**PC 20:2_22:6**

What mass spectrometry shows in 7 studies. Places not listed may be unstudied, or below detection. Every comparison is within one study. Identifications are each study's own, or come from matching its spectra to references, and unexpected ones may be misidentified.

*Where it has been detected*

• liver (Mus musculus)	3 studies
• whole body (Haemonchus contortus)	1 study
• eye (Mus musculus)	1 study
• testis (Mus musculus)	1 study
• blood plasma (Mus musculus)	1 study
• heart (Mus musculus)	1 study
• CD8+ T cells (Mus musculus)	1 study

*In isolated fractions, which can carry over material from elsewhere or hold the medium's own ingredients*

• heart, mitochondria (Mus musculus)	1 study

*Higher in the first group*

• testis of 8-10 week old male C57BL/6J mice | Fads2 knockout vs wild type | 1.8-fold (n=3)